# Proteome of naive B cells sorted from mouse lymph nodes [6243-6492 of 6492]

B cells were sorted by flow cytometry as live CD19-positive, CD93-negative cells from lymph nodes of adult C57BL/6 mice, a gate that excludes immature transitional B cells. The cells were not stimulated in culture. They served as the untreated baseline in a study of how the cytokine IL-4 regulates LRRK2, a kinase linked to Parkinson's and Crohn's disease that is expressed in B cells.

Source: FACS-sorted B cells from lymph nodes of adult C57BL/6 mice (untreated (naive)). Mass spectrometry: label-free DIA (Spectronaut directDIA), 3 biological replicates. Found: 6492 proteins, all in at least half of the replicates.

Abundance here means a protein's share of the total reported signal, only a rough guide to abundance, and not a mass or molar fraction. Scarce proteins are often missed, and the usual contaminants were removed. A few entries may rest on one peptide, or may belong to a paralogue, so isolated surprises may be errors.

| gene name | description | abundance (ppm) | seen in |
| --- | --- | --- | --- |
| Ap5s1 | AP-5 complex subunit sigma-1 | 0.42 | 2/3 |
| Dnajc30 | DnaJ homolog subfamily C member 30, mitochondrial | 0.42 | 3/3 |
| Eogt | EGF domain-specific O-linked N-acetylglucosamine transferase | 0.42 | 3/3 |
| Nudt4 | Diphosphoinositol polyphosphate phosphohydrolase 2 | 0.42 | 2/3 |
| Ipcef1 | Interactor protein for cytohesin exchange factors 1 | 0.42 | 3/3 |
| Grk4 | G protein-coupled receptor kinase 4 | 0.42 | 2/3 |
| Zfand3 | AN1-type zinc finger protein 3 | 0.42 | 3/3 |
| B4galt7 | Beta-1,4-galactosyltransferase 7 | 0.42 | 3/3 |
| Ufsp1 | Ufm1-specific protease 1 | 0.42 | 3/3 |
| Phka1 | Phosphorylase b kinase regulatory subunit alpha, skeletal muscle isoform | 0.41 | 3/3 |
| S1pr4 | Sphingosine 1-phosphate receptor 4 | 0.41 | 2/3 |
| Ube2j2 | Ubiquitin-conjugating enzyme E2 J2 | 0.41 | 3/3 |
| Nccrp1 | F-box only protein 50 | 0.41 | 2/3 |
| Bet1l | BET1-like protein | 0.41 | 2/3 |
| Usp6nl | USP6 N-terminal-like protein | 0.41 | 3/3 |
| Nrif1 | Neurotrophin receptor-interacting factor 1 | 0.41 | 3/3 |
| Tsr3 | 18S rRNA aminocarboxypropyltransferase | 0.41 | 2/3 |
| Nudt19 | Acyl-coenzyme A diphosphatase NUDT19 | 0.41 | 3/3 |
| P01819 | Ig heavy chain V region MOPC 141 | 0.41 | 3/3 |
| Nhlrc3 | NHL repeat-containing protein 3 | 0.41 | 3/3 |
| Asnsd1 | Asparagine synthetase domain-containing protein 1 | 0.41 | 2/3 |
| Zfp36l2 | mRNA decay activator protein ZFP36L2 | 0.41 | 2/3 |
| Pak4 | Serine/threonine-protein kinase PAK 4 | 0.4 | 2/3 |
| Serpina1d | Alpha-1-antitrypsin 1-4 | 0.4 | 3/3 |
| Nsd2 | Histone-lysine N-methyltransferase NSD2 | 0.4 | 2/3 |
| Rnf130 | E3 ubiquitin-protein ligase RNF130 | 0.4 | 3/3 |
| Tmem94 | Transmembrane protein 94 | 0.4 | 3/3 |
| Col18a1 | Collagen alpha-1(XVIII) chain | 0.4 | 3/3 |
| Acox1 | Peroxisomal acyl-coenzyme A oxidase 1 | 0.4 | 3/3 |
| Akt3 | RAC-gamma serine/threonine-protein kinase | 0.4 | 3/3 |
| Fam234a | Protein FAM234A | 0.4 | 3/3 |
| Traf4 | TNF receptor-associated factor 4 | 0.4 | 3/3 |
| Shfl | Shiftless antiviral inhibitor of ribosomal frameshifting protein homolog | 0.39 | 3/3 |
| Slc31a1 | High affinity copper uptake protein 1 | 0.39 | 2/3 |
| Mocs1 | Molybdenum cofactor biosynthesis protein 1 | 0.39 | 3/3 |
| Eppk1 | Epiplakin | 0.39 | 2/3 |
| Herc2 | E3 ubiquitin-protein ligase HERC2 | 0.39 | 3/3 |
| Gipc3 | PDZ domain-containing protein GIPC3 | 0.39 | 2/3 |
| Chfr | E3 ubiquitin-protein ligase CHFR | 0.39 | 3/3 |
| Antkmt | Adenine nucleotide translocase lysine N-methyltransferase | 0.39 | 3/3 |
| Pex13 | Peroxisomal membrane protein PEX13 | 0.39 | 2/3 |
| Sntb2 | Beta-2-syntrophin | 0.38 | 3/3 |
| Zmym1 | A2A7Zinc finger, MYM domain containing 1 | 0.38 | 3/3 |
| Mllt3 | Protein AF-9 | 0.38 | 3/3 |
| Abca7 | ATP-binding cassette sub-family A member 7 | 0.37 | 3/3 |
| Mindy3 | Ubiquitin carboxyl-terminal hydrolase MINDY-3 | 0.37 | 3/3 |
| Trmt44 | Probable tRNA (uracil-O(2)-)-methyltransferase | 0.37 | 2/3 |
| Mpp7 | MAGUK p55 subfamily member 7 | 0.37 | 2/3 |
| Pirb | Paired immunoglobulin-like receptor B | 0.37 | 3/3 |
| Npat | Protein NPAT | 0.37 | 2/3 |
| Cdc42se1 | CDC42 small effector protein 1 | 0.37 | 2/3 |
| Wdsub1 | WD repeat, SAM and U-box domain-containing protein 1 | 0.37 | 3/3 |
| Gstm2 | Glutathione S-transferase Mu 2 | 0.36 | 3/3 |
| Desi1 | Desumoylating isopeptidase 1 | 0.36 | 3/3 |
| Zfp60 | Zinc finger protein 60 | 0.36 | 3/3 |
| Tenm4 | Teneurin-4 | 0.36 | 3/3 |
| Cenpt | Centromere protein T | 0.35 | 3/3 |
| Hivep2 | Transcription factor HIVEP2 | 0.35 | 2/3 |
| Ighv1-84 | Immunoglobulin heavy variable 1-84 | 0.35 | 2/3 |
| Ssr2 | Translocon-associated protein subunit beta | 0.35 | 3/3 |
| Tfdp1 | Transcription factor Dp-1 | 0.35 | 2/3 |
| Tfpt | TCF3 fusion partner homolog | 0.35 | 3/3 |
| Coa8 | Cytochrome c oxidase assembly factor 8 | 0.34 | 2/3 |
| Scap | Sterol regulatory element-binding protein cleavage-activating protein | 0.34 | 2/3 |
| Klhl18 | Kelch-like protein 18 | 0.34 | 3/3 |
| Gpat4 | Glycerol-3-phosphate acyltransferase 4 | 0.34 | 2/3 |
| P01670 | Ig kappa chain V-III region PC 6684 | 0.34 | 3/3 |
| Slc35c2 | Solute carrier family 35 member C2 | 0.34 | 3/3 |
| Galnt10 | Polypeptide N-acetylgalactosaminyltransferase 10 | 0.33 | 2/3 |
| Bdp1 | Transcription factor TFIIIB component B'' homolog | 0.33 | 2/3 |
| Atf6b | Cyclic AMP-dependent transcription factor ATF-6 beta | 0.33 | 3/3 |
| Usp32 | Ubiquitin carboxyl-terminal hydrolase 32 | 0.33 | 2/3 |
| Zbtb9 | Zinc finger and BTB domain-containing protein 9 | 0.33 | 3/3 |
| Pcnx3 | Pecanex-like protein 3 | 0.32 | 3/3 |
| Slc35f6 | Solute carrier family 35 member F6 | 0.32 | 3/3 |
| Kmt5b | Histone-lysine N-methyltransferase KMT5B | 0.32 | 3/3 |
| Pex7 | Peroxisomal targeting signal 2 receptor | 0.32 | 2/3 |
| Trim11 | E3 ubiquitin-protein ligase TRIM11 | 0.32 | 3/3 |
| Znf710 | Zinc finger protein 710 | 0.31 | 2/3 |
| Mbip | MAP3K12-binding inhibitory protein 1 | 0.31 | 3/3 |
| Lpcat4 | Lysophospholipid acyltransferase LPCAT4 | 0.31 | 3/3 |
| Clec16a | Protein CLEC16A | 0.31 | 2/3 |
| Lats2/Lats1 | Serine/threonine-protein kinase LATS2 | 0.31 | 2/3 |
| Kiaa0753 | Protein moonraker | 0.31 | 3/3 |
| Abl1 | Tyrosine-protein kinase ABL1 | 0.31 | 2/3 |
| Ikzf5 | Zinc finger protein Pegasus | 0.31 | 2/3 |
| Phyh | Phytanoyl-CoA dioxygenase, peroxisomal | 0.31 | 2/3 |
| Oma1 | Metalloendopeptidase OMA1, mitochondrial | 0.29 | 2/3 |
| Phf21a | PHD finger protein 21A | 0.29 | 3/3 |
| Slc35a2 | UDP-galactose translocator | 0.29 | 2/3 |
| Kiaa0319l | Dyslexia-associated protein KIAA0319-like protein | 0.29 | 2/3 |
| Lrrc8d | Volume-regulated anion channel subunit LRRC8D | 0.29 | 2/3 |
| Trpc4ap | Short transient receptor potential channel 4-associated protein | 0.28 | 2/3 |
| Polg | DNA polymerase subunit gamma-1 | 0.28 | 2/3 |
| Setd6 | N-lysine methyltransferase SETD6 | 0.28 | 3/3 |
| Rnf4 | E3 ubiquitin-protein ligase RNF4 | 0.28 | 2/3 |
| C9orf72 | Guanine nucleotide exchange factor C9orf72 homolog | 0.28 | 3/3 |
| Cyp2d26 | Cytochrome P450 2D26 | 0.28 | 2/3 |
| Fbxl6 | F-box/LRR-repeat protein 6 | 0.28 | 2/3 |
| Tfdp2 | Transcription factor Dp-2 | 0.27 | 3/3 |
| Nuak2 | NUAK family SNF1-like kinase 2 | 0.27 | 2/3 |
| E4f1 | Transcription factor E4F1 | 0.27 | 2/3 |
| Gemin6 | Gem-associated protein 6 | 0.27 | 3/3 |
| Sco2 | Protein SCO2 homolog, mitochondrial | 0.27 | 2/3 |
| Smim11 | Small integral membrane protein 11 | 0.26 | 2/3 |
| Igfbp3 | Insulin-like growth factor-binding protein 3 | 0.26 | 3/3 |
| Cd83 | CD83 antigen | 0.26 | 2/3 |
| Sdhaf2 | Succinate dehydrogenase assembly factor 2, mitochondrial | 0.26 | 2/3 |
| Slc38a2 | Sodium-coupled neutral amino acid symporter 2 | 0.26 | 2/3 |
| Serpina3f | Serine protease inhibitor A3F | 0.26 | 3/3 |
| Bcl9 | B-cell CLL/lymphoma 9 protein | 0.25 | 2/3 |
| Mapk8ip3 | C-Jun-amino-terminal kinase-interacting protein 3 | 0.25 | 3/3 |
| Ice1 | Little elongation complex subunit 1 | 0.25 | 2/3 |
| Fgfr4 | Fibroblast growth factor receptor 4 | 0.25 | 2/3 |
| Eif4e3 | Eukaryotic translation initiation factor 4E type 3 | 0.25 | 2/3 |
| Inpp4a | Inositol polyphosphate-4-phosphatase type I A | 0.25 | 2/3 |
| Sik2 | Serine/threonine-protein kinase SIK2 | 0.25 | 3/3 |
| Smdt1 | Essential MCU regulator, mitochondrial | 0.25 | 2/3 |
| Zdhhc21 | Palmitoyltransferase ZDHHC21 | 0.24 | 2/3 |
| Dop1a | Protein DOP1A | 0.24 | 2/3 |
| Pnkd | Probable thioesterase PNKD | 0.24 | 3/3 |
| Mtatp6 | ATP synthase F(0) complex subunit a | 0.24 | 3/3 |
| Slc35b1 | Solute carrier family 35 member B1 | 0.24 | 2/3 |
| Exd2 | Exonuclease 3'-5' domain-containing protein 2 | 0.24 | 2/3 |
| Taf1a | TATA box-binding protein-associated factor RNA polymerase I subunit A | 0.23 | 2/3 |
| Aasdh | Beta-alanine-activating enzyme | 0.23 | 3/3 |
| Dock4 | Dedicator of cytokinesis protein 4 | 0.23 | 2/3 |
| Trio | Triple functional domain protein | 0.23 | 3/3 |
| Actn3 | Alpha-actinin-3 | 0.22 | 3/3 |
| Q9CWB7 | Glutaredoxin-like protein C5orf63 homolog | 0.22 | 3/3 |
| Ucp2 | Dicarboxylate carrier UCP2 | 0.22 | 3/3 |
| Ctnnb1 | Catenin beta-1 | 0.22 | 2/3 |
| Usp18 | Ubl carboxyl-terminal hydrolase 18 | 0.22 | 2/3 |
| Macir | Macrophage immunometabolism regulator | 0.22 | 2/3 |
| Pomp | Proteasome maturation protein | 0.21 | 2/3 |
| Kbtbd6 | A0A2I3Kelch repeat and BTB (POZ) domain containing 6 | 0.21 | 2/3 |
| Tmed3 | Transmembrane emp24 domain-containing protein 3 | 0.21 | 2/3 |
| Rnf6 | E3 ubiquitin-protein ligase RNF6 | 0.21 | 2/3 |
| Rsrp1 | Arginine/serine-rich protein 1 | 0.21 | 2/3 |
| Zc3h8 | Zinc finger CCCH domain-containing protein 8 | 0.21 | 2/3 |
| Dpysl3 | Dihydropyrimidinase-related protein 3 | 0.21 | 2/3 |
| Gna14 | Guanine nucleotide-binding protein subunit alpha-14 | 0.21 | 3/3 |
| Znrd2 | Protein ZNRD2 | 0.21 | 2/3 |
| Slc33a1 | Acetyl-coenzyme A transporter 1 | 0.21 | 2/3 |
| Gpn2 | GPN-loop GTPase 2 | 0.2 | 2/3 |
| Nfia | Nuclear factor 1 A-type | 0.2 | 2/3 |
| Itpkc | Inositol-trisphosphate 3-kinase C | 0.2 | 3/3 |
| Ifitm3 | Interferon-induced transmembrane protein 3 | 0.2 | 2/3 |
| Cbx6 | Chromobox protein homolog 6 | 0.19 | 2/3 |
| Ifih1 | Interferon-induced helicase C domain-containing protein 1 | 0.19 | 3/3 |
| P01896 | H-2 class I histocompatibility antigen, alpha chain | 0.19 | 2/3 |
| Dpy19l3 | Protein C-mannosyl-transferase DPY19L3 | 0.18 | 2/3 |
| Lnx2 | Ligand of Numb protein X 2 | 0.18 | 3/3 |
| Rest | RE1-silencing transcription factor | 0.18 | 2/3 |
| Spindoc | Spindlin interactor and repressor of chromatin-binding protein | 0.18 | 2/3 |
| Mtg2 | A2Mitochondrial ribosome associated GTPase 2 | 0.18 | 2/3 |
| Arhgap6 | Rho GTPase-activating protein 6 | 0.18 | 3/3 |
| Rbm12b1 | RNA-binding protein 12B-A | 0.17 | 3/3 |
| Taf13 | Transcription initiation factor TFIID subunit 13 | 0.17 | 2/3 |
| Acbd6 | Acyl-CoA-binding domain-containing protein 6 | 0.17 | 2/3 |
| Myh8 | Myosin-8 | 0.17 | 3/3 |
| Ndufaf8 | NADH dehydrogenase [ubiquinone] 1 alpha subcomplex assembly factor 8 | 0.17 | 2/3 |
| Mocs2 | Molybdopterin synthase catalytic subunit | 0.17 | 2/3 |
| Nudt13 | NAD(P)H pyrophosphatase NUDT13, mitochondrial | 0.16 | 2/3 |
| Mettl15 | 12S rRNA N(4)-cytidine methyltransferase METTL15 | 0.16 | 2/3 |
| Slc43a2 | Large neutral amino acids transporter small subunit 4 | 0.16 | 3/3 |
| Lrrc75a | Leucine-rich repeat-containing protein 75A | 0.16 | 3/3 |
| Prdm15 | PR domain zinc finger protein 15 | 0.16 | 3/3 |
| Catsper3 | Cation channel sperm-associated protein 3 | 0.16 | 3/3 |
| Abca1 | Phospholipid-transporting ATPase ABCA1 | 0.16 | 2/3 |
| Pkib | cAMP-dependent protein kinase inhibitor beta | 0.16 | 3/3 |
| Mrs2 | Magnesium transporter MRS2 homolog, mitochondrial | 0.16 | 2/3 |
| Lmbrd2 | G-protein coupled receptor-associated protein LMBRD2 | 0.16 | 2/3 |
| Slc6a6 | Sodium- and chloride-dependent taurine transporter | 0.16 | 2/3 |
| Hmg20b | SWI/SNF-related matrix-associated actin-dependent regulator of chromatin subfamily E member 1-related | 0.15 | 2/3 |
| Pcgf5 | Polycomb group RING finger protein 5 | 0.15 | 2/3 |
| St6galnac4 | Alpha-N-acetyl-neuraminyl-2,3-beta-galactosyl-1,3-N-acetyl-galactosaminide alpha-2,6-sialyltransferase | 0.15 | 2/3 |
| Rfesd | Rieske domain-containing protein | 0.15 | 3/3 |
| Arf2 | ADP-ribosylation factor 2 | 0.15 | 2/3 |
| Uqcc5 | Ubiquinol-cytochrome c reductase complex assembly factor 5 | 0.15 | 3/3 |
| Glce | D-glucuronyl C5-epimerase | 0.15 | 2/3 |
| Pyroxd1 | Pyridine nucleotide-disulfide oxidoreductase domain-containing protein 1 | 0.15 | 2/3 |
| Fam118a | Protein FAM118A | 0.15 | 2/3 |
| Rffl | E3 ubiquitin-protein ligase rififylin | 0.14 | 2/3 |
| Cma1 | Chymase | 0.14 | 2/3 |
| Rnft1 | E3 ubiquitin-protein ligase RNFT1 | 0.14 | 3/3 |
| Cdk5rap1 | Mitochondrial tRNA methylthiotransferase CDK5RAP1 | 0.14 | 3/3 |
| Naip2/Naip1 | Baculoviral IAP repeat-containing protein 1b | 0.14 | 2/3 |
| Gid4 | Glucose-induced degradation protein 4 homolog | 0.14 | 2/3 |
| Thap3 | THAP domain-containing protein 3 | 0.14 | 2/3 |
| Cenpl | Centromere protein L | 0.14 | 3/3 |
| Golga1 | Golgin subfamily A member 1 | 0.13 | 2/3 |
| Nat9 | Alpha/beta-tubulin-N-acetyltransferase 9 | 0.13 | 3/3 |
| Q8R092 | Protein C1orf43 homolog | 0.13 | 2/3 |
| Bcdin3d | RNA 5'-monophosphate methyltransferase | 0.13 | 2/3 |
| Zscan21 | Zinc finger and SCAN domain-containing protein 21 | 0.13 | 2/3 |
| Pls1 | Plastin-1 | 0.12 | 2/3 |
| Rcor3 | REST corepressor 3 | 0.12 | 2/3 |
| Znf728 | Zinc finger protein 728 | 0.12 | 3/3 |
| Acyp2 | Acylphosphatase-2 | 0.12 | 3/3 |
| Pcgf6 | Polycomb group RING finger protein 6 | 0.12 | 2/3 |
| Hdhd3 | Haloacid dehalogenase-like hydrolase domain-containing protein 3 | 0.12 | 3/3 |
| Lynx1 | Ly-6/neurotoxin-like protein 1 | 0.12 | 2/3 |
| Fpgs | Folylpolyglutamate synthase, mitochondrial | 0.12 | 2/3 |
| Naif1 | Nuclear apoptosis-inducing factor 1 | 0.12 | 3/3 |
| Iap | IgE-binding protein | 0.12 | 2/3 |
| Slc41a3 | Solute carrier family 41 member 3 | 0.11 | 3/3 |
| Slc25a40 | Mitochondrial glutathione transporter SLC25A40 | 0.11 | 2/3 |
| Itfg2 | KICSTOR complex protein ITFG2 | 0.11 | 2/3 |
| Med31 | Mediator of RNA polymerase II transcription subunit 31 | 0.11 | 3/3 |
| Nprl2 | GATOR1 complex protein NPRL2 | 0.11 | 2/3 |
| Slc44a1 | Choline transporter-like protein 1 | 0.11 | 2/3 |
| Armc5 | Armadillo repeat-containing protein 5 | 0.11 | 2/3 |
| Ercc8 | DNA excision repair protein ERCC-8 | 0.11 | 3/3 |
| Patj | InaD-like protein | 0.1 | 2/3 |
| Dhx32 | Putative pre-mRNA-splicing factor ATP-dependent RNA helicase DHX32 | 0.1 | 3/3 |
| Cry1 | Cryptochrome-1 | 0.1 | 2/3 |
| Smim12 | Small integral membrane protein 12 | 0.098 | 3/3 |
| Irs2 | Insulin receptor substrate 2 | 0.098 | 2/3 |
| Kif3b | Kinesin-like protein KIF3B | 0.097 | 3/3 |
| Habp4 | Intracellular hyaluronan-binding protein 4 | 0.094 | 3/3 |
| Q3TEI4 | Uncharacterized protein C15orf39 homolog | 0.094 | 2/3 |
| Edaradd | Ectodysplasin-A receptor-associated adapter protein | 0.094 | 2/3 |
| Tmem9 | Proton-transporting V-type ATPase complex assembly regulator TMEM9 | 0.093 | 2/3 |
| Hivep1 | Zinc finger protein 40 | 0.091 | 2/3 |
| Gna15 | Guanine nucleotide-binding protein subunit alpha-15 | 0.091 | 2/3 |
| Itpripl1 | Inositol 1,4,5-trisphosphate receptor-interacting protein-like 1 | 0.089 | 3/3 |
| Proser1 | Proline and serine-rich protein 1 | 0.088 | 2/3 |
| Tchp | Trichoplein keratin filament-binding protein | 0.081 | 2/3 |
| R3hdm4 | R3H domain-containing protein 4 | 0.081 | 2/3 |
| Gstcd | Glutathione S-transferase C-terminal domain-containing protein | 0.077 | 2/3 |
| Rftn2 | Raftlin-2 | 0.074 | 3/3 |
| Zswim1 | Zinc finger SWIM domain-containing protein 1 | 0.074 | 2/3 |
| Galnt6 | Polypeptide N-acetylgalactosaminyltransferase 6 | 0.074 | 2/3 |
| Casp8ap2 | CASP8-associated protein 2 | 0.073 | 2/3 |
| Slc48a1 | Heme transporter HRG1 | 0.07 | 2/3 |
| Ppp2r5b | Serine/threonine-protein phosphatase 2A 56 kDa regulatory subunit beta isoform | 0.067 | 2/3 |
| Slc25a42 | Mitochondrial coenzyme A transporter SLC25A42 | 0.067 | 2/3 |
| Irf7 | Interferon regulatory factor 7 | 0.064 | 3/3 |
| Zfp2 | Zinc finger protein ZFP2 | 0.063 | 2/3 |
| Ralb | Ras-related protein Ral-B | 0.061 | 2/3 |
| Tysnd1 | Peroxisomal leader peptide-processing protease | 0.055 | 2/3 |
| Carmil1 | F-actin-uncapping protein LRRC16A | 0.05 | 2/3 |
| Yipf6 | Protein YIPF6 | 0.048 | 2/3 |
| Tmem131 | Transmembrane protein 131 | 0.048 | 2/3 |
| Tonsl | Tonsoku-like protein | 0.048 | 2/3 |
| Zbtb20 | Zinc finger and BTB domain-containing protein 20 | 0.034 | 2/3 |
| Setd5 | Histone-lysine N-methyltransferase SETD5 | 0.032 | 2/3 |
| Cers6 | Ceramide synthase 6 | 0.024 | 2/3 |
| Rspry1 | RING finger and SPRY domain-containing protein 1 | 0.022 | 2/3 |